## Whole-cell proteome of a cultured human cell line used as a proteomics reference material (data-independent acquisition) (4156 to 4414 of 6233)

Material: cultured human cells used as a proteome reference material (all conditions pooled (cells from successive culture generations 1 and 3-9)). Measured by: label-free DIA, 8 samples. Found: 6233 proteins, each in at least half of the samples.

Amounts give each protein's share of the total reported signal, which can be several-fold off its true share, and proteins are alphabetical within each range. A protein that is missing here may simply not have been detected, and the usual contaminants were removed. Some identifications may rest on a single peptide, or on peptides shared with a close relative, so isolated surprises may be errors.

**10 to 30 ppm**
ATP-binding cassette sub-family B member 6 (ABCB6) [Q9NP58]; Peroxisomal acyl-coenzyme A oxidase 3 (ACOX3) [O15254]; Medium-chain acyl-CoA ligase ACSF2, mitochondrial (ACSF2) [Q96CM8]; Malonate--CoA ligase ACSF3, mitochondrial (ACSF3) [Q4G176]; Long-chain-fatty-acid--CoA ligase 5 (ACSL5) [Q9ULC5]; Disintegrin and metalloproteinase domain-containing protein 15 (ADAM15) [Q13444]; ATPase family gene 2 protein homolog B (AFG2B) [Q9BVQ7]; Glycogen debranching enzyme (AGL) [P35573]; Adenylate kinase 4, mitochondrial (AK4) [P27144]; Adenylate kinase isoenzyme 6 (AK6) [Q9Y3D8]; A-kinase anchor protein 10, mitochondrial (AKAP10) [O43572]; A-kinase anchor protein 12 (AKAP12) [Q02952].
Alpha-1,3/1,6-mannosyltransferase ALG2 (ALG2) [Q9H553]; Ankyrin repeat and KH domain-containing protein 1 (ANKHD1) [Q8IWZ3]; Apolipoprotein E (APOE) [P02649]; Rho guanine nucleotide exchange factor 7 (ARHGEF7) [Q14155]; Arf-GAP with SH3 domain, ANK repeat and PH domain-containing protein 1 (ASAP1) [Q9ULH1]; Argininosuccinate synthase (ASS1) [P00966]; ATPase family AAA domain-containing protein 2 (ATAD2) [Q6PL18]; Phospholipid-transporting ATPase IG (ATP11C) [Q8NB49]; Bromodomain adjacent to zinc finger domain protein 1A (BAZ1A) [Q9NRL2]; B-cell receptor-associated protein 29 (BCAP29) [Q9UHQ4]; Mitochondrial chaperone BCS1 (BCS1L) [Q9Y276]; BRCA1-associated protein (BRAP) [Q7Z569].
Bromodomain-containing protein 3 (BRD3) [Q15059]; TATA-binding protein-associated factor 172 (BTAF1) [O14981]; UPF0235 protein C15orf40 (C15orf40) [Q8WUR7]; Complement C3 (C3) [P01024]; Complement C4-A (C4A/C4B) [P0C0L4]; Splicing factor C9orf78 (C9orf78) [Q9NZ63]; Calcium/calmodulin-dependent protein kinase type II subunit gamma (CAMK2G) [Q13555]; Thyroid transcription factor 1-associated protein 26 (CCDC59) [Q9P031]; Cyclin-K (CCNK) [O75909]; Cyclin-T1 (CCNT1) [O60563]; Cell cycle progression protein 1 (CCPG1) [Q9ULG6]; Chromodomain Y-like protein (CDYL) [Q9Y232].
Major centromere autoantigen B (CENPB) [P07199]; Centrosomal protein of 131 kDa (CEP131) [Q9UPN4]; Cilia- and flagella-associated protein 298 (CFAP298) [P57076]; Protein Churchill (CHURC1) [Q8WUH1]; Calcium and integrin-binding protein 1 (CIB1) [Q99828]; Chemokine-like factor (CKLF) [Q9UBR5]; Chloride channel CLIC-like protein 1 (CLCC1) [Q96S66]; Claudin domain-containing protein 1 (CLDND1) [Q9NY35]; Ceroid-lipofuscinosis neuronal protein 6 (CLN6) [Q9NWW5]; Protein canopy homolog 3 (CNPY3) [Q9BT09]; COMM domain-containing protein 7 (COMMD7) [Q86VX2]; NADPH-dependent 3-demethoxyubiquinone 3-hydroxylase, mitochondrial (COQ7) [Q99807].
Coronin-2A (CORO2A) [Q92828]; Cytochrome c oxidase assembly protein COX11, mitochondrial (COX11) [Q9Y6N1]; Alpha-crystallin B chain (CRYAB) [P02511]; Homeobox protein cut-like 2 (CUX2) [O14529]; Cytochrome P450 4X1 (CYP4X1) [Q8N118]; Death-associated protein kinase 3 (DAPK3) [O43293]; DDB1- and CUL4-associated factor 1 (DCAF1) [Q9Y4B6]; Dynactin subunit 5 (DCTN5) [Q9BTE1]; Probable ATP-dependent RNA helicase DDX20 (DDX20) [Q9UHI6]; Probable ATP-dependent RNA helicase DDX28 (DDX28) [Q9NUL7]; ATP-dependent RNA helicase DDX3Y (DDX3Y) [O15523]; ATP-dependent RNA helicase DHX29 (DHX29) [Q7Z478].
ATP-dependent RNA helicase DHX8 (DHX8) [Q14562]; Disks large-associated protein 4 (DLGAP4) [Q9Y2H0]; Dematin (DMTN) [Q08495]; UDP-N-acetylglucosamine--dolichyl-phosphate N-acetylglucosaminephosphotransferase (DPAGT1) [Q9H3H5]; Nondiscriminating glutamyl-tRNA synthetase EARS2, mitochondrial (EARS2) [Q5JPH6]; EARP and GARP complex-interacting protein 1 (EIPR1) [Q53HC9]; Very long chain fatty acid elongase 1 (ELOVL1) [Q9BW60]; ER membrane protein complex subunit 10 (EMC10) [Q5UCC4]; Histone-lysine N-methyltransferase EZH2 (EZH2) [Q15910]; Constitutive coactivator of PPAR-gamma-like protein 2 (FAM120C) [Q9NX05]; Myelin-associated neurite-outgrowth inhibitor (FAM168B) [A1KXE4]; Filamin-binding LIM protein 1 (FBLIM1) [Q8WUP2].
Four and a half LIM domains protein 1 (FHL1) [Q13642]; Four and a half LIM domains protein 2 (FHL2) [Q14192]; Peptidyl-prolyl cis-trans isomerase FKBP11 (FKBP11) [Q9NYL4]; FLYWCH family member 2 (FLYWCH2) [Q96CP2]; Protein FMC1 homolog (FMC1) [Q96HJ9]; Fructosamine-3-kinase (FN3K) [Q9H479]; Forkhead box protein K2 (FOXK2) [Q01167]; GA-binding protein alpha chain (GABPA) [Q06546]; GATA zinc finger domain-containing protein 1 (GATAD1) [Q8WUU5]; Guanylate-binding protein 2 (GBP2) [P32456]; Intron Large complex component GCFC2 (GCFC2) [P16383]; GTP cyclohydrolase 1 feedback regulatory protein (GCHFR) [P30047].
ADP-ribosylation factor-binding protein GGA1 (GGA1) [Q9UJY5]; GRB10-interacting GYF protein 1 (GIGYF1) [O75420]; DNA replication complex GINS protein PSF3 (GINS3) [Q9BRX5]; DNA replication complex GINS protein SLD5 (GINS4) [Q9BRT9]; Glycosylated lysosomal membrane protein (GLMP) [Q8WWB7]; Dihydroxyacetone phosphate acyltransferase (GNPAT) [O15228]; G-protein coupled receptor family C group 5 member B (GPRC5B) [Q9NZH0]; Beta-adrenergic receptor kinase 1 (GRK2) [P25098]; General transcription factor IIH subunit 1 (GTF2H1) [P32780]; General transcription factor IIH subunit 3 (GTF2H3) [Q13889]; 2-hydroxyacyl-CoA lyase 1 (HACL1) [Q9UJ83]; Histidine--tRNA ligase, mitochondrial (HARS2) [P49590].
Histone deacetylase 8 (HDAC8) [Q9BY41]; Guanosine-3',5'-bis(diphosphate) 3'-pyrophosphohydrolase MESH1 (HDDC3) [Q8N4P3]; Protein Hikeshi (HIKESHI) [Q53FT3]; Adenosine 5'-monophosphoramidase HINT3 (HINT3) [Q9NQE9]; Abasic site processing protein HMCES (HMCES) [Q96FZ2]; Protein Hook homolog 3 (HOOK3) [Q86VS8]; Histone PARylation factor 1 (HPF1) [Q9NWY4]; 17-beta-hydroxysteroid dehydrogenase type 2 (HSD17B2) [P37059]; Inactive hydroxysteroid dehydrogenase-like protein 1 (HSDL1) [Q3SXM5]; Heat shock 70 kDa protein 12A (HSPA12A) [O43301]; Interleukin-13 receptor subunit alpha-2 (IL13RA2) [Q14627]; Inositol polyphosphate 1-phosphatase (INPP1) [P49441].
Integrator complex subunit 1 (INTS1) [Q8N201]; Importin-11 (IPO11) [Q9UI26]; Isochorismatase domain-containing protein 2 (ISOC2) [Q96AB3]; Kinesin-like protein KIF11 (KIF11) [P52732]; Kinesin-like protein KIF13B (KIF13B) [Q9NQT8]; Kinesin-like protein KIF1C (KIF1C) [O43896]; Leucine carboxyl methyltransferase 1 (LCMT1) [Q9UIC8]; Plastin-2 (LCP1) [P13796]; Protein lin-54 homolog (LIN54) [Q6MZP7]; Acyl-CoA:lysophosphatidylglycerol acyltransferase 1 (LPGAT1) [Q92604]; Protein LSM14 homolog B (LSM14B) [Q9BX40]; Complex III assembly factor LYRM7 (LYRM7) [Q5U5X0].
ADP-ribose glycohydrolase MACROD1 (MACROD1) [Q9BQ69]; Melanoma-associated antigen C2 (MAGEC2) [Q9UBF1]; Mitogen-activated protein kinase kinase kinase 2 (MAP3K2) [Q9Y2U5]; Mitogen-activated protein kinase kinase kinase 20 (MAP3K20) [Q9NYL2]; MyoD family inhibitor domain-containing protein (MDFIC) [Q9P1T7]; Midasin (MDN1) [Q9NU22]; Enoyl-[acyl-carrier-protein] reductase, mitochondrial (MECR) [Q9BV79]; Mediator of RNA polymerase II transcription subunit 10 (MED10) [Q9BTT4]; Mediator of RNA polymerase II transcription subunit 23 (MED23) [Q9ULK4]; Mediator of RNA polymerase II transcription subunit 24 (MED24) [O75448]; tRNA N(3)-cytidine methyltransferase METTL2B (METTL2B) [Q6P1Q9]; Mid1-interacting protein 1 (MID1IP1) [Q9NPA3].
MORC family CW-type zinc finger protein 3 (MORC3) [Q14149]; Myelin protein zero-like protein 1 (MPZL1) [O95297]; rRNA methyltransferase 3, mitochondrial (MRM3) [Q9HC36]; Large ribosomal subunit protein uL3m (MRPL3) [P09001]; Large ribosomal subunit protein mL48 (MRPL48) [Q96GC5]; Cytochrome b (MT-CYB) [P00156]; Metastasis-associated protein MTA1 (MTA1) [Q13330]; Transcription termination factor 3, mitochondrial (MTERF3) [Q96E29]; Mitochondrial fission regulator 1 (MTFR1) [Q15390]; Mitochondrial ribosome-associated GTPase 2 (MTG2) [Q9H4K7]; Myeloid differentiation primary response protein MyD88 (MYD88) [Q99836]; Unconventional myosin-IXb (MYO9B) [Q13459].
N-alpha-acetyltransferase 40 (NAA40) [Q86UY6]; NAD kinase 2, mitochondrial (NADK2) [Q4G0N4]; Alpha-N-acetylgalactosaminidase (NAGA) [P17050]; Neuronal calcium sensor 1 (NCS1) [P62166]; NADH dehydrogenase [ubiquinone] 1 alpha subcomplex subunit 7 (NDUFA7) [O95182]; Ribosome quality control complex subunit NEMF (NEMF) [O60524]; NHS-like protein 1 (NHSL1) [Q5SYE7]; Nucleoside diphosphate kinase 3 (NME3) [Q13232]; Nucleolar protein 9 (NOP9) [Q86U38]; Probable aminopeptidase NPEPL1 (NPEPL1) [Q8NDH3]; Tudor-interacting repair regulator protein (NUDT16L1) [Q9BRJ7]; Nucleoporin p58/p45 (NUP58) [Q9BVL2].
Oxidation resistance protein 1 (OXR1) [Q8N573]; Partitioning defective 3 homolog (PARD3) [Q8TEW0]; Protein PAXX (PAXX) [Q9BUH6]; PCI domain-containing protein 2 (PCID2) [Q5JVF3]; Retinal rod rhodopsin-sensitive cGMP 3',5'-cyclic phosphodiesterase subunit delta (PDE6D) [O43924]; Chronophin (PDXP) [Q96GD0]; Peroxisomal membrane protein PEX14 (PEX14) [O75381]; Peroxisomal biogenesis factor 3 (PEX3) [P56589]; Plakophilin-4 (PKP4) [Q99569]; Lysosomal phospholipase A and acyltransferase (PLA2G15) [Q8NCC3]; Pleckstrin homology domain-containing family B member 2 (PLEKHB2) [Q96CS7]; Pleckstrin homology domain-containing family F member 1 (PLEKHF1) [Q96S99].
Phospholipid phosphatase 3 (PLPP3) [O14495]; Xaa-Arg dipeptidase (PM20D2) [Q8IYS1]; Patatin-like phospholipase domain-containing protein 2 (PNPLA2) [Q96AD5]; Patatin-like phospholipase domain-containing protein 6 (PNPLA6) [Q8IY17]; Podocalyxin (PODXL) [O00592]; DNA-directed RNA polymerases I and III subunit RPAC2 (POLR1D) [P0DPB6]; DNA-directed RNA polymerase II subunit RPB11-a (POLR2J) [P52435]; DNA-directed RNA polymerase III subunit RPC1 (POLR3A) [O14802]; DNA-directed RNA polymerase III subunit RPC6 (POLR3F) [Q9H1D9]; Liprin-beta-1 (PPFIBP1) [Q86W92]; Serine/threonine-protein phosphatase 2A 56 kDa regulatory subunit gamma isoform (PPP2R5C) [Q13362]; Protein PRRC2B (PRRC2B) [Q5JSZ5].
Prostaglandin reductase 2 (PTGR2) [Q8N8N7]; Tyrosine-protein phosphatase non-receptor type 12 (PTPN12) [Q05209]; Peptidyl-tRNA hydrolase (PTRH1) [Q86Y79]; 6-pyruvoyl tetrahydrobiopterin synthase (PTS) [Q03393]; tRNA pseudouridine(38/39) synthase (PUS3) [Q9BZE2]; Ras-related protein Rab-22A (RAB22A) [Q9UL26]; Ras-related protein Rab-7L1 (RAB29) [O14966]; Prenylated Rab acceptor protein 1 (RABAC1) [Q9UI14]; Rab5 GDP/GTP exchange factor (RABGEF1) [Q9UJ41]; RAF proto-oncogene serine/threonine-protein kinase (RAF1) [P04049]; Retinoic acid-induced protein 1 (RAI1) [Q7Z5J4]; Ras GTPase-activating protein 1 (RASA1) [P20936].
E3 ubiquitin-protein ligase RBBP6 (RBBP6) [Q7Z6E9]; RNA-binding protein 33 (RBM33) [Q96EV2]; Receptor expression-enhancing protein 6 (REEP6) [Q96HR9]; RalBP1-associated Eps domain-containing protein 1 (REPS1) [Q96D71]; Replication factor C subunit 1 (RFC1) [P35251]; RILP-like protein 1 (RILPL1) [Q5EBL4]; Ribosomal oxygenase 2 (RIOX2) [Q8IUF8]; GTP-binding protein Rit1 (RIT1) [Q92963]; E3 ubiquitin-protein transferase RMND5A (RMND5A) [Q9H871]; E3 ubiquitin-protein ligase RNF126 (RNF126) [Q9BV68]; E3 ubiquitin-protein ligase RING2 (RNF2) [Q99496]; RING finger protein 214 (RNF214) [Q8ND24].
Ribosome production factor 1 (RPF1) [Q9H9Y2]; Ribosomal protein S6 kinase alpha-4 (RPS6KA4) [O75676]; Ribosomal RNA-processing protein 7 homolog A (RRP7A) [Q9Y3A4]; RUS family member 1 (RUSF1) [Q96GQ5]; Stromal cell-derived factor 2 (SDF2) [Q99470]; SEC14 domain and spectrin repeat-containing protein 1 (SESTD1) [Q86VW0]; SH2 domain-containing protein 4A (SH2D4A) [Q9H788]; SH3KBP1-binding protein 1 (SHKBP1) [Q8TBC3]; Solute carrier family 25 member 16 (SLC25A16) [P16260]; Peroxisomal membrane protein PMP34 (SLC25A17) [O43808]; High affinity cationic amino acid transporter 1 (SLC7A1) [P30825]; Sodium/hydrogen exchanger 7 (SLC9A7) [Q96T83].
U4/U6.U5 small nuclear ribonucleoprotein 27 kDa protein (SNRNP27) [Q8WVK2]; Beta-2-syntrophin (SNTB2) [Q13425]; Serum response factor-binding protein 1 (SRFBP1) [Q8NEF9]; STARD3 N-terminal-like protein (STARD3NL) [O95772]; Signal transducer and activator of transcription 2 (STAT2) [P52630]; Striatin-3 (STRN3) [Q13033]; Formylglycine-generating enzyme (SUMF1) [Q8NBK3]; Nesprin-2 (SYNE2) [Q8WXH0]; Transforming acidic coiled-coil-containing protein 1 (TACC1) [O75410]; Transcriptional adapter 1 (TADA1) [Q96BN2]; TAF6-like RNA polymerase II p300/CBP-associated factor-associated factor 65 kDa subunit 6L (TAF6L) [Q9Y6J9]; TBC1 domain family member 17 (TBC1D17) [Q9HA65].
TBC1 domain family member 22A (TBC1D22A) [Q8WUA7]; TBC1 domain family member 24 (TBC1D24) [Q9ULP9]; TRPM8 channel-associated factor 1 (TCAF1) [Q9Y4C2]; Testis-expressed protein 15 (TEX15) [Q9BXT5]; Mitochondrial import inner membrane translocase subunit Tim29 (TIMM29) [Q9BSF4]; Serine/threonine-protein kinase tousled-like 1 (TLK1) [Q9UKI8]; Transmembrane protein 87B (TMEM87B) [Q96K49]; Proton-transporting V-type ATPase complex assembly regulator TMEM9 (TMEM9) [Q9P0T7]; TATA element modulatory factor (TMF1) [P82094]; Target of EGR1 protein 1 (TOE1) [Q96GM8]; Quinone oxidoreductase PIG3 (TP53I3) [Q53FA7]; Two pore channel protein 1 (TPCN1) [Q9ULQ1].
Trafficking protein particle complex subunit 1 (TRAPPC1) [Q9Y5R8]; Trafficking protein particle complex subunit 8 (TRAPPC8) [Q9Y2L5]; E3 ubiquitin-protein ligase TRIM4 (TRIM4) [Q9C037]; Triple functional domain protein (TRIO) [O75962]; tRNA (guanine(37)-N(1))-methyltransferase (TRMT5) [Q32P41]; Protein tweety homolog 2 (TTYH2) [Q9BSA4]; E3 ubiquitin-protein ligase UBR2 (UBR2) [Q8IWV8]; Ufm1-specific protease 2 (UFSP2) [Q9NUQ7]; Ubiquitin carboxyl-terminal hydrolase 36 (USP36) [Q9P275]; Vitamin K epoxide reductase complex subunit 1 (VKORC1) [Q9BQB6]; Vacuolar protein sorting-associated protein 51 homolog (VPS51) [Q9UID3]; Visinin-like protein 1 (VSNL1) [P62760].
Telomerase Cajal body protein 1 (WRAP53) [Q9BUR4]; 5'-3' exoribonuclease 1 (XRN1) [Q8IZH2]; Zinc finger C3HC-type protein 1 (ZC3HC1) [Q86WB0]; AN1-type zinc finger protein 1 (ZFAND1) [Q8TCF1]; AN1-type zinc finger protein 5 (ZFAND5) [O76080]; mRNA decay activator protein ZFP36L1 (ZFP36L1) [Q07352]; Zinc finger protein 835 (ZNF835) [Q9Y2P0].